## Caenorhabditis elegans TAil-Anchored Protein (CELE_M05D6.6)

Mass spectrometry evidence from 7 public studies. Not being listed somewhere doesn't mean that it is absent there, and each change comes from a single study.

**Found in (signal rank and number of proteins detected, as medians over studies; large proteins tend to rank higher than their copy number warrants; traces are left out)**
- dauer larva: #760 of 3100 (1 study)
- larva: #820 of 3300 (1 study)
- young adult: #1200 of 5400 (1 study)
- whole body: #1400 of 5100 (3 studies, 1100 to 1900)
- whole organism: #1400 of 4100 (2 studies)